## Os10g0563000 protein (Os10g0563000) in Oryza sativa

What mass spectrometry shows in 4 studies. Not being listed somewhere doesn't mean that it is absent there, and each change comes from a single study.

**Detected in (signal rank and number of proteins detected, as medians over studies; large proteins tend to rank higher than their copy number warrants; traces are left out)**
leaf: rank 2400 of 7800 (3 studies, 2300 to 6100)
seedling: rank 2400 of 4200 (1 study)
seed: rank 3200 of 6000 (1 study)

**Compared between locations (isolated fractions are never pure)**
seed vs leaf — Oryza sativa — 1.7× lower (n=3)